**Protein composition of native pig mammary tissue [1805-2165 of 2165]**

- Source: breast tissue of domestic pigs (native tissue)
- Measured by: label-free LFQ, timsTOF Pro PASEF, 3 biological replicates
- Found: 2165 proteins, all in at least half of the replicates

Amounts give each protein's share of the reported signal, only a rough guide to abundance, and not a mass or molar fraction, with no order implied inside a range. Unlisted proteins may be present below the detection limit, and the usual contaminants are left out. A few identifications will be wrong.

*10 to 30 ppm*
- A0A5G2REG7 – Protein S100
- AASDHPPT – 4-phosphopantetheinyl transferase
- ABCA12 – ATP binding cassette subfamily A member 12
- ABCA9 – Uncharacterized protein
- ABI1 – Abl interactor 1
- ACBD3 – Acyl-CoA binding domain containing 3
- ACTR10 – Actin related protein 10
- ADPRS – ADP-ribosylserine hydrolase
- ADSL – Adenylosuccinate lyase
- AFP – Alpha-fetoprotein
- AGFG1 – Arf-GAP domain and FG repeat-containing protein 1 isoform 2
- AGPAT3 – 1-acyl-sn-glycerol-3-phosphate acyltransferase gamma isoform X1
- AIMP2 – Aminoacyl tRNA synthase complex-interacting multifunctional protein 2
- ALDH18A1 – Delta-1-pyrroline-5-carboxylate synthase
- ALDH3B2 – Aldehyde dehydrogenase
- ALDH4A1 – Multifunctional fusion protein
- ALG12 – Mannosyltransferase
- AMH – Muellerian-inhibiting factor
- ANKFY1 – Ankyrin repeat and FYVE domain containing 1
- ANXA9 – Annexin
- AOX1 – Aldehyde oxidase 1
- APOR – Apolipoprotein R
- APPL2 – Adaptor protein, phosphotyrosine interacting with PH domain and leucine zipper 2
- ARFIP1 – ADP ribosylation factor interacting protein 1
- ARPC5L – Actin-related protein 2/3 complex subunit 5
- ASNS – Asparagine synthetase [glutamine-hydrolyzing]
- ATAD3A – AAA domain-containing protein
- ATL2 – Atlastin GTPase 2
- ATP6AP1 – ATPase H+ transporting accessory protein 1
- ATP6V0A1 – V-type proton ATPase subunit a
- BAG3 – BAG cochaperone 3
- BAG5 – BAG cochaperone 5
- BAIAP2 – Brain-specific angiogenesis inhibitor 1-associated protein 2
- BDH1 – 3-hydroxybutyrate dehydrogenase 1
- BTF3L4 – Transcription factor BTF3
- CAMK1D – Calcium/calmodulin dependent protein kinase ID
- CASP7 – Caspase 7
- CAST – Calpain inhibitor
- CBX3 – Uncharacterized protein
- CC2D1A – Coiled-coil and C2 domain containing 1A
- CD74 – CD74 antigen
- CDC5L – Cell division cycle 5 like
- CDIPT – CDP-diacylglycerol--inositol 3-phosphatidyltransferase
- CELF1 – CUGBP Elav-like family member 1
- CHIA – Chitinase
- CLINT1 – Clathrin interactor 1
- CNOT1 – CCR4-NOT transcription complex subunit 1
- COL21A1 – VWFA domain-containing protein
- COMMD6 – Uncharacterized protein
- COPS8 – COP9 signalosome subunit 8
- CPA4 – Uncharacterized protein
- CPOX – Coproporphyrinogen oxidase
- CRABP2 – Cellular retinoic acid binding protein 2
- CRYM – Ketimine reductase mu-crystallin
- CTRC – Uncharacterized protein
- CTSA – Carboxypeptidase
- CTSL – Procathepsin L
- CYP4F22 – Uncharacterized protein
- DDX46 – RNA helicase
- DEGS1 – Degenerative spermatocyte homolog 1
- DES – Desmin
- DHCR7 – 7-dehydrocholesterol reductase
- DHRS1 – Dehydrogenase/reductase 1
- DIAPH1 – Diaphanous related formin 1
- DNAJC13 – J domain-containing protein
- DOCK9 – Dedicator of cytokinesis 9
- DPF2 – Double PHD fingers 2
- DRG1 – Developmentally regulated GTP binding protein 1
- DSC2 – Uncharacterized protein
- EEF2K – Eukaryotic elongation factor 2 kinase
- EGFR – Receptor protein-tyrosine kinase
- EHHADH – Enoyl-CoA hydratase
- EIF2B1 – Translation initiation factor eIF-2B subunit alpha
- EIF2B5 – eIF-2B GDP-GTP exchange factor subunit epsilon
- EIF6 – Eukaryotic translation initiation factor 6
- ELOB – Ubiquitin-like domain-containing protein
- ELP1 – Elongator complex protein 1
- EMC1 – ER membrane protein complex subunit 1
- EML2 – EMAP like 2
- EPHX3 – Epoxide hydrolase 3
- EPS15L1 – Epidermal growth factor receptor pathway substrate 15 like 1
- EVPL – Envoplakin
- EXOC4 – Exocyst complex component Sec8
- EXOC7 – Exocyst complex component 7
- FABP5 – Fatty acid binding protein 5
- FAM114A1 – Family with sequence similarity 114 member A1
- FAM83G – Family with sequence similarity 83 member G
- FAM83H – Family with sequence similarity 83 member H
- FAU – Small ribosomal subunit protein eS30
- FBN2 – Fibrillin 2
- FDFT1 – Squalene synthase
- FLOT2 – Flotillin
- FUCA2 – Alpha-L-fucosidase
- GALNS – Chondroitinsulfatase
- GDE1 – Glycerophosphodiester phosphodiesterase 1
- GLA – Alpha-galactosidase
- GLB1 – Beta-galactosidase
- GLTP – Glycolipid transfer protein
- GLYR1 – Glyoxylate reductase 1 homolog
- GNG10 – Guanine nucleotide-binding protein subunit gamma
- GOLGA2 – Golgin subfamily A member 2
- GOLGB1 – Golgin B1
- GPHN – Molybdopterin molybdenumtransferase
- GPT – Alanine aminotransferase 1
- GPT2 – Glutamic--pyruvic transaminase 2
- GPX3 – Glutathione peroxidase
- GRPEL1 – GrpE protein homolog
- GSDMA – Gasdermin A
- GSTK1 – Glutathione S-transferase kappa
- GSTM3 – Glutathione S-transferase
- H6PD – Hexose-6-phosphate dehydrogenase/glucose 1-dehydrogenase
- HAT1 – Histone acetyltransferase type B catalytic subunit
- HEBP1 – Heme-binding protein 1
- HINT1 – Histidine triad nucleotide binding protein 1
- HIP1R – Huntingtin interacting protein 1 related
- HMGN1 – Uncharacterized protein
- HSD11B1 – Hydroxysteroid 11-beta dehydrogenase 1
- HSPA1L – Heat shock 70 kDa protein 1-like
- HSPBP1 – HSPA (Hsp70) binding protein 1
- IDE – Insulin degrading enzyme
- IDH3B – Isocitrate dehydrogenase
- IDH3G – Isocitrate dehydrogenase
- IFI30 – Gamma-interferon-inducible-lysosomal thiol reductase
- IGBP1 – Uncharacterized protein
- IST1 – IST1 homolog
- ITPA – Inosine triphosphate pyrophosphatase
- ITPR2 – Uncharacterized protein
- JCHAIN – Joining chain of multimeric IgA and IgM
- JMJD7 – Phospholipase A2
- KDM1A – Lysine-specific histone demethylase
- KLHDC4 – Kelch domain containing 4
- KLK5 – Kallikrein related peptidase 5
- KPNA1 – Importin subunit alpha
- KRTDAP – Keratinocyte differentiation associated protein
- LAD1 – Ladinin 1
- LBR – 3-beta-hydroxysterol Delta (14)-reductase
- LHPP – Phospholysine phosphohistidine inorganic pyrophosphate phosphatase
- LIMA1 – LIM domain and actin-binding protein 1
- LOC100519082 – Interferon-induced transmembrane protein 1
- LOC100736951 – 15 kDa protein B-like
- LOC110256441 – Antibacterial protein
- LOXL1 – Lysyl oxidase homolog
- LRRC47 – Leucine rich repeat containing 47
- LUC7L3 – LUC7 like 3 pre-mRNA splicing factor
- LYPLA1 – Lysophospholipase 1
- MAP2K4 – Mitogen-activated protein kinase kinase 4
- MFSD10 – Major facilitator superfamily domain containing 10
- MMRN2 – Multimerin 2
- MPP7 – Membrane palmitoylated protein 7
- MSH2 – DNA mismatch repair protein Msh2
- MSH6 – DNA mismatch repair protein
- MTCH2 – Uncharacterized protein
- MTX1 – Metaxin-1
- MYBPC1 – Myosin binding protein C1
- MYO18A – Myosin motor domain-containing protein
- MYO6 – Unconventional myosin-6
- NBAS – NBAS subunit of NRZ tethering complex
- NCBP1 – Nuclear cap binding protein subunit 1
- NCCRP1 – NCCRP1, F-box associated domain containing
- NDUFB9 – Complex I-B22
- NFIB – Nuclear factor 1
- NFIC – Nuclear factor 1
- NPL – N-acetylneuraminate lyase
- NPM3 – Nucleophosmin/nucleoplasmin 3
- NQO1 – NAD(P)H quinone dehydrogenase 1
- NQO2 – N-ribosyldihydronicotinamide:quinone reductase 2
- NRBP1 – Nuclear receptor binding protein 1
- NSDHL – Sterol-4-alpha-carboxylate 3-dehydrogenase, decarboxylating isoform X1
- NSFL1C – NSFL1 cofactor p47
- NUDCD3 – NudC domain containing 3
- NUP153 – Nucleoporin 153
- NUP188 – Nucleoporin 188
- NUP205 – Nucleoporin 205
- OGFR – Opioid growth factor receptor
- OSBPL2 – Oxysterol-binding protein
- P3H4 – Endoplasmic reticulum protein SC65
- PADI2 – Protein-arginine deiminase
- PAPLN – Papilin, proteoglycan like sulfated glycoprotein
- PDE12 – 2,5-phosphodiesterase 12 isoform 1
- PEF1 – Penta-EF-hand domain containing 1
- PLA2G4E – Phospholipase A2
- PLAA – Phospholipase A2 activating protein
- PLBD1 – Phospholipase B-like
- PLBD2 – Phospholipase B-like
- PLD3 – Phospholipase D family member 3
- PLIN3 – Perilipin
- PMPCB – Peptidase, mitochondrial processing subunit beta
- PPME1 – Protein phosphatase methylesterase 1
- PPP1R13L – Protein phosphatase 1 regulatory subunit 13 like
- PPP1R14C – Protein phosphatase 1 regulatory inhibitor subunit 14C
- PRKCA – Protein kinase C
- PRKCH – Protein kinase C
- PRPSAP1 – Phosphoribosyl pyrophosphate synthetase associated protein 1
- PSMB8 – Proteasome subunit beta
- PTPA – Serine/threonine-protein phosphatase 2A activator
- PTPRF – Protein-tyrosine-phosphatase
- PTS – 6-pyruvoyl tetrahydrobiopterin synthase
- QRICH1 – Inosine-5-monophosphate dehydrogenase
- RAB38 – Ras-related protein Rab
- RAB3D – Ras-related protein Rab-3
- RAB3GAP1 – Rab3 GTPase-activating protein catalytic subunit
- RAB3GAP2 – RAB3 GTPase activating non-catalytic protein subunit 2
- RALA – Small monomeric GTPase
- RANBP2 – Uncharacterized protein
- RANGAP1 – RanGAP1_C domain-containing protein
- RBBP7 – RB binding protein 7, chromatin remodeling factor
- RBM8A – RNA-binding protein 8A
- RBX1 – zf-rbx1 domain-containing protein
- RCC1 – Regulator of chromosome condensation 1
- RDH11 – Uncharacterized protein
- RFTN1 – Raftlin, lipid raft linker 1
- RMDN1 – Regulator of microtubule dynamics 1
- RPA2 – Replication protein A2
- RPL22L1 – Uncharacterized protein
- RPL36A – Large ribosomal subunit protein eL42
- RPS21 – Small ribosomal subunit protein eS21
- RPS6KA3 – Non-specific serine/threonine protein kinase
- RXRB – Retinoid X receptor beta
- SARNP – SAP domain-containing ribonucleoprotein
- SBF1 – SET binding factor 1
- SCEL – Sciellin
- SCIN – Adseverin
- SDF2 – Stromal cell-derived factor 2
- SDR9C7 – Short chain dehydrogenase/reductase family 9C member 7
- SEC11C – Signal peptidase complex catalytic subunit SEC11
- SEC23B – Protein transport protein SEC23
- SEC24C – SEC24 homolog C, COPII coat complex component
- SEC63 – J domain-containing protein
- SERPINB10 – SERPIN domain-containing protein
- SH3GLB2 – SH3 domain containing GRB2 like, endophilin B2
- SH3KBP1 – SH3 domain containing kinase binding protein 1
- SKIV2L – Ski2 like RNA helicase
- SLC44A1 – Solute carrier family 44 member 1
- SLK – Non-specific serine/threonine protein kinase
- SMARCC2 – SWI/SNF related, matrix associated, actin dependent regulator of chromatin subfamily c member 2
- SMC1A – Structural maintenance of chromosomes protein
- SMCHD1 – Structural maintenance of chromosomes flexible hinge domain containing 1
- SMU1 – SMU1 DNA replication regulator and spliceosomal factor
- SNRNP40 – Small nuclear ribonucleoprotein U5 subunit 40
- SNRPA1 – U2 small nuclear ribonucleoprotein A
- SNX12 – Sorting nexin 12
- SPINK5 – Uncharacterized protein
- SPTBN2 – Spectrin beta chain
- SRPK1 – SRSF protein kinase 1
- SRRM2 – Serine/arginine repetitive matrix 2
- SRSF4 – PKS_ER domain-containing protein
- SSC5D – Scavenger receptor cysteine rich family member with 5 domains
- STAU1 – Staufen double-stranded RNA binding protein 1
- STRN – Striatin
- STX8 – Syntaxin 8
- STXBP2 – Syntaxin-binding protein 2
- SUCLA2 – Succinate--CoA ligase
- SUMF2 – Sulfatase-modifying factor 2 isoform b
- SWAP70 – Switching B cell complex subunit SWAP70
- SYNE2 – Spectrin repeat containing nuclear envelope protein 2
- TAB1 – PPM-type phosphatase domain-containing protein
- TCIRG1 – V-type proton ATPase subunit a
- TFAM – Transcription factor A, mitochondrial
- THUMPD1 – THUMP domain containing 1
- TIMM44 – Translocase of inner mitochondrial membrane 44
- TMEM120B – Transmembrane protein 120B
- TMEM33 – Transmembrane protein 33
- TMEM91 – 2-oxoisovalerate dehydrogenase subunit alpha
- TMX4 – Thioredoxin related transmembrane protein 4
- TNPO3 – Transportin 3
- TOP1 – DNA topoisomerase I
- TPD52 – Tumor protein D52
- TPP2 – Tripeptidyl-peptidase 2
- TRAM1 – Translocating chain-associated membrane protein
- TRAP1 – TNF receptor associated protein 1
- TRIM25 – Tripartite motif containing 25
- TRIP10 – Thyroid hormone receptor interactor 10
- TWF2 – Twinfilin actin binding protein 2
- TYMS – Thymidylate synthase
- UBA6 – Ubiquitin like modifier activating enzyme 6
- UBE2L3 – Ubiquitin-conjugating enzyme E2L 3
- UBQLN2 – Ubiquilin 2
- UBTF – Uncharacterized protein
- UFC1 – Ubiquitin-fold modifier-conjugating enzyme 1
- USP14 – Ubiquitin carboxyl-terminal hydrolase
- USP47 – Ubiquitin specific peptidase 47
- USP7 – Ubiquitin carboxyl-terminal hydrolase 7
- VKORC1L1 – Vitamin-K-epoxide reductase (warfarin-sensitive)
- WASHC5 – WASH complex subunit 5
- WDR5 – WD repeat domain 5
- XPNPEP2 – Xaa-Pro aminopeptidase 2
- XPO7 – Exportin 7
- YBX3 – Y-box binding protein 3

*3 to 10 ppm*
- ACAD9 – Acyl-CoA dehydrogenase family member 9
- AGO2 – Protein argonaute-2
- ALOXE3 – Arachidonate lipoxygenase 3
- ARHGEF1 – Rho guanine nucleotide exchange factor 1
- ARRB1 – Arrestin beta 1
- BAG6 – BCL2-associated athanogene 6
- BUD31 – Protein BUD31 homolog
- CARS1 – Cysteinyl-tRNA synthetase
- CDK11B – Protein kinase domain-containing protein
- CENPE – Centromere protein E
- CLIC3 – Chloride intracellular channel 3
- COL17A1 – Collagen type XVII alpha 1 chain
- CSNK1A1 – Casein kinase I isoform alpha
- CUL5 – Cullin-5
- DSG3 – Desmoglein 3
- ECM2 – Extracellular matrix protein 2
- EDC4 – Enhancer of mRNA-decapping protein 4
- EGLN3 – Egl-9 family hypoxia inducible factor 3
- EIF1AY – Eukaryotic translation initiation factor 4C
- ENAH – WH1 domain-containing protein
- EXOC1 – Exocyst complex component 1
- EXOC3 – Exocyst complex component 3
- FAM114A2 – Family with sequence similarity 114 member A2
- GAN – Gigaxonin
- GGCT – Gamma-glutamylcyclotransferase
- GJA1 – Gap junction protein
- GPNMB – Glycoprotein nmb
- IVL – Involucrin
- Jup – Junction plakoglobin
- KANK2 – KN motif and ankyrin repeat domains 2
- KPNA6 – Importin subunit alpha
- LGALS7 – Galectin
- LOC100512795 – alcohol dehydrogenase
- LRRC1 – Uncharacterized protein
- MRM1 – Uncharacterized protein
- MTMR6 – Phosphatidylinositol-3-phosphate phosphatase
- MYCBP2 – RCR-type E3 ubiquitin transferase
- OGT – O-GlcNAc transferase subunit p110
- PABPC4 – Polyadenylate-binding protein
- PACSIN3 – Protein kinase C and casein kinase substrate in neurons 3
- PKP3 – Plakophilin 3
- PLEKHA1 – Pleckstrin homology domain containing A1
- PNN – Pinin
- POFUT2 – Peptide-O-fucosyltransferase
- POLR2H – DNA-directed RNA polymerases I, II, and III subunit RPABC3
- PPFIBP1 – PPFIA binding protein 1
- PPL – Periplakin
- PTPRC – Protein-tyrosine-phosphatase
- RABGAP1 – Uncharacterized protein
- RASIP1 – Ras interacting protein 1
- RBM10 – RNA binding motif protein 10
- RTCA – RNA 3-terminal phosphate cyclase
- S100A12 – Protein S100-A12
- S100A14 – Protein S100-A14 isoform X1
- SART1 – Spliceosome associated factor 1, recruiter of U4/U6.U5 tri-snRNP
- SCRIB – Scribble planar cell polarity protein
- SERPINB13 – Serpin family B member 13
- SERPINB5 – Serpin B5
- SERPINB7 – Serpin family B member 7
- SERPINB8 – Serpin B8 isoform a
- SMPDL3B – Sphingomyelin phosphodiesterase acid like 3B
- SULT2B1 – Sulfotransferase
- TAF15 – TATA-box binding protein associated factor 15
- TRIM29 – Tripartite motif containing 29
- U2SURP – U2 snRNP associated SURP domain containing
- UBE3A – Ubiquitin-protein ligase E3A

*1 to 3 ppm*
- ENDOU – Poly(U)-specific endoribonuclease
- INTS3 – Integrator complex subunit 3
- LOC110260322 – Filaggrin
- MAP2K2 – Protein kinase domain-containing protein
- PKP1 – Plakophilin 1
- SEPTIN5 – Septin

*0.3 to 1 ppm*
- POF1B – POF1B actin binding protein